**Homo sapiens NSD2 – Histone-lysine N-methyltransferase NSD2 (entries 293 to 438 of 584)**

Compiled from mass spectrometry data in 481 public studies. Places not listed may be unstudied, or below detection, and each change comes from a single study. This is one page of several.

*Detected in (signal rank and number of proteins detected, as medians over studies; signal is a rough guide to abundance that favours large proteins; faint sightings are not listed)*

* cholangiocytes — rank 5100 of 7500 (1 study)
* MEG-01 cells — rank 5100 of 7400 (1 study)
* BT-549 cells — rank 5200 of 7500 (1 study)
* PSN1 cells — rank 5700 of 8900 (1 study)
* mobilized peripheral blood CD34+ cells — rank 5800 of 8300 (1 study)

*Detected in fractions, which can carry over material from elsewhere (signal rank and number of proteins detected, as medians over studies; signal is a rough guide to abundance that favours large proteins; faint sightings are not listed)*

* RPE1 cells, chromatin — rank 150 of 4600 (1 study)
* fibroblasts, nucleus — rank 330 of 6600 (1 study)
* fibroblasts, nucleus (Homo sapiens with Murine respirovirus) — rank 330 of 6600 (1 study)
* Huh7 cells, nucleus — rank 520 of 4200 (1 study)
* HEK293 cells, chromatin — rank 560 of 4500 (1 study)
* H1299 cells, nuclear inclusions — rank 540 of 3300 (1 study)
* HEK293T cells, microsomes — rank 1200 of 5600 (1 study)
* HEK293F cells, nucleus — rank 1400 of 5100 (1 study)
* glioblastoma cells, mitochondria-associated membranes — rank 2200 of 7500 (1 study)

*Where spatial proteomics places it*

* nucleus — NCI-H1975 cells, NCI-H2009 cells, NCI-H727 cells, HEK293 cells, iNeurons
* chromatin — U2OS cells

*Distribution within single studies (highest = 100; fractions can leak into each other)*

* bone cancer cell lines 100, autonomic ganglia cancer cell lines 85, urinary tract cancer cells 78, ovary cancer cell lines 70, down to biliary tract cancer cell lines 34
* HCC1187 cells 100, LCC2 cells 99, MCF7 cells 72, BT-549 cells 69, down to HCC1937 cells 41
* SUM149PT cells 100, CAL-51 cells 87, BT-20 cells 71, MCF7 cells 67, down to MDA-MB-157 cells 43
* embryoid bodies 100, foreskin fibroblasts 40, induced pluripotent stem cells 40
* HT-29 cells 100, induced pluripotent stem cells 57, RKO cells 51
* KG-1a cells 100, ML-2 cells 84, U-937 cells 77, EOL-1 cells 77, down to MOLM-13 cells 20
* 380 cells 100, MOLT-13 cells 96, COG-LL-332h cells 95, RPMI-8402 cells 94, down to NALM-6 cells 42
* SU.86.86 cells 100, KYSE-270 cells 62, TT cells 60, COR-L24 cells 33
* induced pluripotent stem cells 100, HUVEC 16, iPSC-derived endothelial cells 5
* HLF cells 100, HLE cells 98, Huh7 cells 51, PH5CH hepatocytes 39, down to SNU-182 cells 4
* SK-MEL-147 cells 100, BLM cells 65, Jurkat cells 52, MCF7 cells 47, down to NCI-H2030 cells 23
* HPAC cells 100, Panc 10.05 cells 9, MIA PaCa-2 cells 4, SW1990 cells 2, down to AsPC-1 cells 1
* HLF cells 100, HLE cells 99, Huh7 cells 51, PH5CH cells 39, down to SNU-182 cells 4
* ES-2 cells 100, IGROV1 cells 94, NIH:OVCAR-3 cells 78, OVSAHO cells 63, down to CaOV3 cells 48
* fractions of neural stem cells: nucleus 100, whole 28, cytosol 22
* fractions of HEK293T cells: microsomes 100, SEC61b-positive ER membrane vesicles 68, whole 42

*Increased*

* EBV infection (4 days) vs uninfected, in primary B cells isolated from human peripheral blood and cultured: 4.5x (n=3)
* EBV infection (7 days) vs uninfected, in primary B cells isolated from human peripheral blood and cultured: 4.1x (n=3)
* EBV infection (14 days) vs uninfected, in primary B cells isolated from human peripheral blood and cultured: 3.7x (n=3)
* EBV infection (28 days) vs uninfected, in primary B cells isolated from human peripheral blood and cultured: 3.7x (n=3)
* day 25 vs day 0 of differentiation, in human cerebral organoids derived from stem cells: 1.7x (n=4)
* embryoid bodies vs iPSCs, in embryoid bodies differentiated from human hi12 iPSCs vs human hi12 induced pluripotent stem cells: 2.4x (n=3)
* embryoid body differentiation vs undifferentiated stem cells, in embryoid bodies differentiated from human H9 embryonic stem cells vs human H9 embryonic stem cells: 1.3x (n=3)
* heat shock vs control, in crude chromatin fraction of human HEK293 cells: 2.1x (n=3)
* heat shock followed by recovery vs control, in crude chromatin fraction of human HEK293 cells: 2.3x (n=3)
* MG132 (from 2 h after infection) vs no MG132, in vaccinia virus infection at 12 h, in human HFFF-TERT fibroblasts: 1.4x (n=3)
* PSTK knockout vs wild type, in human HT-1080 cells: 1.7x (n=5)
* 15 h (M/early G1) vs 0 h after release from palbociclib arrest, in human hTERT-RPE-1 cells synchronised with palbociclib: 1.3x (n=2)
* poliovirus (3 h) vs mock, in polysomes isolated from human Huh7 cells: 3.7x (n=3)
* poliovirus (4 h) vs mock, in polysomes isolated from human Huh7 cells: 5.5x (n=3)
* iPSC 201B7 vs parental dermal fibroblasts, in human induced pluripotent stem cells 201B7 vs human dermal fibroblasts HDF1388 in culture: 1.5x (n=3)
* day 3 of neuronal differentiation vs undifferentiated iPSCs, in human KOLF2.1J iPSCs differentiated into neurons in culture: 2.1x (n=5)
* day 3 vs day 0 of doxycycline-induced NGN3 differentiation, in human NGN3-inducible iPSC-derived neurons (NGN3m line) differentiated in culture: 2x (n=3)
* day 5 vs day 0 of doxycycline-induced NGN3 differentiation, in human NGN3-inducible iPSC-derived neurons (NGN3m line) differentiated in culture: 1.7x (n=3)
* chronic BRAF-inhibitor resistant vs parental, both DMSO-treated, in human K029A melanoma cells: 1.8x (n=3)
* large cell carcinoma vs adenocarcinoma, in early-stage non-small cell lung cancer tumours: 1.3x (n=22)
* large cell neuroendocrine carcinoma vs adenocarcinoma, in early-stage non-small cell lung cancer tumours: 2.3x (n=10)
* co-culture with neural progenitor cells vs spheroids alone, in human MCF-7 breast cancer cells FACS-sorted from 3D spheroids: 1.4x (n=4)
* long-term estrogen-deprived (LTED) cells in their own estrogen-free medium vs parental cells in normal medium, in human MCF7 breast cancer cells: 1.7x (n=3)
* long-term estrogen deprivation vs parental regular medium, in human MCF7 breast cancer cells: 2.1x (n=3)
* DNMT3L knockout vs wild type, in chromatin-enriched fraction of human H9 naive pluripotent stem cells: 1.7x (n=3)
* signet ring carcinoma cells vs non-cancerous epithelial cells, in laser-microdissected cells from formalin-fixed prostate tissue of a patient with signet ring cell carcinoma: 3.4x (n=3)
* 48 h after enzymatic dissociation vs undissociated monolayer, in human induced pluripotent stem cell-derived retinal pigment epithelium monolayers: 1.5x (n=3)
* 4 days vs 0 min of differentiation, in human pluripotent stem cells differentiating into cerebral organoids: 1.7x (n=4)
* 8 days vs 0 min of differentiation, in human pluripotent stem cells differentiating into cerebral organoids: 1.5x (n=4)
* 2% DMSO vs N2B27 medium without DMSO, in human naive pluripotent stem cells differentiated in 2D culture toward trophectoderm: 1.7x

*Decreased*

* 6 Gy irradiation (48 h) vs untreated, in PBRM1 knockout cells, in human 1BR3-hTERT immortalized fibroblasts: 3.2x (n=2)
* PeS-9 (4 µM, 48 h) vs DMSO vehicle, in human 22Rv1 prostate cancer cells: 2.8x (n=3)
* vemurafenib (24 h) vs untreated, in human A375 melanoma cells: 1.6x (n=3)
* riboflavin-deficient vs 1 µM riboflavin medium, 144 h, in human A375 melanoma cells: 1.8x (n=5)
* gefitinib (48 h) vs untreated, both with control siRNA, in human A431 epidermoid carcinoma cells: 1.3x (n=3)
* gefitinib (48 h) vs untreated, both with BCL6 siRNA, in human A431 epidermoid carcinoma cells: 1.4x (n=3)
* bleomycin (60 ug/mL, 72 h) vs DMSO control, in human A549 lung adenocarcinoma cells: 1.9x (n=5)
* dexamethasone (1 µM, 48 h) vs untreated, in human A549 lung adenocarcinoma cells: 2.9x (n=4)
* influenza A virus infection (18 h) vs mock, in human A549 cells: 1.5x (n=3)
* cisplatin vs dimethylformamide vehicle, in human A549 lung carcinoma cells: 1.8x (n=5)
* tubercidin vs DMSO, SARS-CoV infected, in human A549-ACE2 cells: 1.7x (n=4)
* LPS (24 h) vs untreated, in differentiated polarized monolayers of human ARPE-19 cells: 1.3x (n=3)
* prototypic OROV BeAn infection vs mock, in brain organoids derived from human induced pluripotent stem cells: 1.5x (n=3)
* tazemetostat vs DMSO, wild-type HIV-1 infection, in human CD4+ T cells infected in vitro with wild-type HIV-1: 1.7x (n=6)
* doxycycline-induced EWSR1-ERG knockdown vs untreated, in human CHLA-25 Ewing sarcoma cells with doxycycline-inducible EWSR1-ERG shRNA: 1.5x (n=3)
* differentiated cells vs stem cells, in differentiated epithelial cells of human colon organoids grown in vitro vs stem cells of human colon organoids grown in vitro: 1.5x (n=3)
* cortical organoids (BrainPhys medium) vs undifferentiated iPSCs, in 10-week cortical organoids differentiated from human induced pluripotent stem cells vs human induced pluripotent stem cells (UCLiOO017-A-1 line): 6.4x (n=3)
* covalent PIN1 inhibitor CL41 vs DMSO, in cultured human cells: 1.6x (n=2)
* FBL knockdown vs scrambled control, 96 h, in cultured human cells: 1.4x (n=3)
* menadione vs untreated, in human DU145 prostate cancer cells: 1.6x (n=4)
* orthochromatic stage vs polychromatophilic stage, in FACS-sorted erythroid cells from in vitro differentiation of human CD34+ hematopoietic stem and progenitor cells: 1.5x (n=4)
* doxycycline-induced EWSR1-FLI1 knockdown vs untreated, in human EW-1 Ewing sarcoma cells with doxycycline-inducible EWSR1-FLI1 shRNA: 1.6x (n=3)
* doxycycline-induced EWSR1-FLI1 knockdown vs untreated, in human EW-7 Ewing sarcoma cells with doxycycline-inducible EWSR1-FLI1 shRNA: 1.5x (n=3)
* 5 µM DDI199 (48 h) vs untreated, in patient-derived GNS166 glioma stem cells: 4x (n=3)
* 5 µM FRB44 vs untreated, in patient-derived GNS166 glioma stem cells cultured as adherent neural stem cell cultures: 2x (n=4)
* 5 µM FRB56 vs untreated, in patient-derived GNS166 glioma stem cells cultured as adherent neural stem cell cultures: 2.5x (n=4)
* gefitinib-resistant HCC827/GR vs parental HCC827, in human HCC827 lung adenocarcinoma cells: 20x (n=3)
* doxycycline induction of GFP-TDP-43 wild type vs uninduced, in human HEK-293 cells with a doxycycline-inducible GFP-TDP-43 wild type transgene: 1.7x (n=4)
* BI03058451 (1 µM, 24 h) vs DMSO, in human HEK293 cells: 1.5x (n=3)
* cycloheximide (100 µg/ml, 24 h) vs DMSO, in human HEK293 cells: 1.5x (n=3)
* CC-885 (1 µM, 24 h) vs DMSO, in human HEK293 cells: 1.5x (n=3)
* hypoxia (1% O2, 1 week) vs normoxia (21% O2), in human HEK293 wild-type cells: 1.9x (n=3)
* MVA infection with cytosine arabinoside (18 h) vs mock-infected, in human HFFF-TERT telomerase-immortalised foreskin fibroblasts: 1.5x (n=2)
* miR-940 overexpression vs control pre-miR transfection, in human HT-1080 fibrosarcoma cells: quantified only in control miR (n=4)
* elesclomol with CuCl2 vs vehicle (DMSO), in human HT-1080 fibrosarcoma cells: 1.5x (n=3)
* PHD2 and GSTP1 double knockout vs control, in human HT29 colorectal cancer cells: 2.1x (n=3)
* replicative senescent vs proliferative, in NP-40-insoluble fraction of human IMR90 lung fibroblasts: 2.6x (n=4)
* replicative senescent vs proliferative, both ATP-supplemented, in NP-40-insoluble fraction of human IMR90 lung fibroblasts: 3x (n=4)
* replicative senescent vs proliferative, both ATP-supplemented, in NP-40-soluble fraction of human IMR90 lung fibroblasts: 2.2x (n=4)
* replicative senescent vs proliferative, in total lysate of human IMR90 lung fibroblasts: 2.5x (n=4)
* Inflachromene (5 days) vs untreated, in proliferative early-passage human IMR90 lung fibroblasts: 4.7x (n=3)
* DMAG-17 (3 days) vs untreated, in proliferative early-passage human IMR90 lung fibroblasts: 1.6x (n=3)
* serum starvation (0.01% FBS, 1 day) vs complete medium, in proliferative early-passage human IMR90 lung fibroblasts: 4.2x (n=3)
* hydrogen peroxide (2 h, lysed 24 h later) vs untreated, in proliferative early-passage human IMR90 lung fibroblasts: 2.3x (n=3)
* replicative senescence vs proliferative cells, in human IMR90 lung fibroblasts: 2.1x (n=4)
* replicative senescence vs proliferative, in human IMR90 lung fibroblasts: 1.6x (n=4)
* replicative senescence vs proliferative, both treated with 8 uM Bortezomib for 4 h, in human IMR90 lung fibroblasts: 1.7x (n=4)
* day 7 of neuronal induction vs undifferentiated iPSCs, in human iPSC-derived cells carrying doxycycline-inducible NGN2, cultured feeder-free: 1.7x (n=3)
* iPSC-derived endothelial cells (day 21) vs undifferentiated iPSCs, in human iPSC-derived endothelial cells vs human induced pluripotent stem cells: 15x (n=3)
* day 17 of differentiation vs day 0, in human induced pluripotent stem cells differentiated into keratinocytes in culture: 2.3x (n=5)
* day 4 of differentiation vs day 0 iPSCs, in human Ff-I01 iPSCs differentiated into hepatocyte-like cells in 2D culture: 1.9x (n=2)
* day 13 of differentiation vs day 0 iPSCs, in human Ff-I01 iPSCs differentiated into hepatocyte-like cells in 2D culture: 1.6x (n=3)
* day 17 of differentiation vs day 0 iPSCs, in human Ff-I01 iPSCs differentiated into hepatocyte-like cells in 2D culture: 3.5x (n=2)
* day 21 of differentiation vs day 0 iPSCs, in human Ff-I01 iPSCs differentiated into hepatocyte-like cells in 2D culture: 4.9x (n=3)
* differentiation day 1 (24 h) vs proliferating myoblasts (day -1), in immortalized human KM155C25 skeletal muscle satellite cells: 2x (n=3)
* differentiation day 2 (48 h) vs proliferating myoblasts (day -1), in immortalized human KM155C25 skeletal muscle satellite cells: 3.2x (n=3)
* differentiation day 3 (72 h) vs proliferating myoblasts (day -1), in immortalized human KM155C25 skeletal muscle satellite cells: 3.3x (n=3)
* differentiation day 4 (96 h) vs proliferating myoblasts (day -1), in immortalized human KM155C25 skeletal muscle satellite cells: 3.4x (n=3)
* 10 nM R1881 vs ethanol vehicle, in human LNCaP cells grown in charcoal-stripped serum medium: 2.1x (n=3)
* day 15 of differentiation vs day 0, wild type, in human LUHMES cells differentiated towards neurons in culture: 1.6x (n=3)
* TGF-β1 (10 days) vs untreated, in human MCF10A cells: 1.5x (n=2)
* STARD7 shRNA knockdown vs control shRNA, in human MCF7 breast cancer cells: 2.2x (n=3)
* palbociclib (7 days) vs DMSO, in serum-containing medium, in human MDA-MB-231 breast cancer cells: 3.5x (n=2)
* palbociclib (7 days) vs DMSO, serum-free medium for the last 24 h, in human MDA-MB-231 breast cancer cells: 3.1x (n=3)
* TR-57 (150 nM, 48 h) vs DMSO vehicle, in human MDA-MB-231 triple-negative breast cancer cells: 1.6x (n=11)
* radioresistant vs parental (radiosensitive), in human MDA-MB-231 triple-negative breast cancer cells: 1.6x (n=3)
* doxycycline-induced CTTN knockdown vs uninduced, in Mel-167 circulating melanoma tumor cell line with doxycycline-inducible CTTN shRNA: 2.3x (n=3)
* day 2 vs day 0 of adipogenic induction, no inhibitor, in human mesenchymal stem cells during induced adipogenic differentiation: 2.6x (n=3)
* palbociclib (24 h) vs DMSO, in human MM.1S multiple myeloma cells: 1.4x (n=2)
* YKL-06-102 (24 h) vs DMSO, in human MM.1S multiple myeloma cells: 1.3x (n=2)
* E14 (1 µM, 18 h) vs DMSO, in human MM.1S multiple myeloma cells: 1.8x (n=4)
* crenolanib plus HPI-1 combination vs DMSO control, in human MOLM-14 acute myeloid leukemia cells: 1.4x (n=3)
* IFN-γ (48 h) vs no IFN-γ, both with negative control siRNA, in human NCI-H1944 lung adenocarcinoma cells: 1.4x (n=3)
* IFN-γ (48 h) vs no IFN-γ, both with PTP4A1 siRNA, in human NCI-H1944 lung adenocarcinoma cells: 1.6x (n=3)
* DOT1L inhibitor plus EZH2 inhibitor vs DMSO, in human OCI-Ly18 diffuse large B cell lymphoma cells: 2.1x (n=4)
* doxycycline-induced CDS2 knockout vs DMSO vehicle, in human OMM2.5 uveal melanoma cells expressing Cas9 with a doxycycline-inducible CDS2 sgRNA: 1.8x (n=3)
* MEK inhibitor (72 h) vs DMSO, in human high-grade serous ovarian cancer cells: quantified only in DMSO (n=3)
* RMC-7977 (168 h) vs DMSO, in human PANC-1 pancreatic cancer cells: 2.1x (n=3)
* 5 uM brequinar (24 h) vs DMSO, in human PaTu-8902 pancreatic cancer cells: 1.3x (n=3)
* 500 nM brequinar (7 days) vs DMSO, in human PaTu-8902 pancreatic cancer cells: 1.4x (n=3)
* 5 uM brequinar (7 days) vs DMSO, in human PaTu-8902 pancreatic cancer cells: 2.7x (n=3)
* compound T (48 h) vs DMSO, in human PC3 cells: 1.9x (n=3)
* day 3 vs day 0 of neuronal induction, 2D culture, in human ReNcell neural stem cells differentiated into neurons: 2x (n=2)
* day 8 vs day 0 of neuronal induction, 2D culture, in human ReNcell neural stem cells differentiated into neurons: 2.2x (n=2)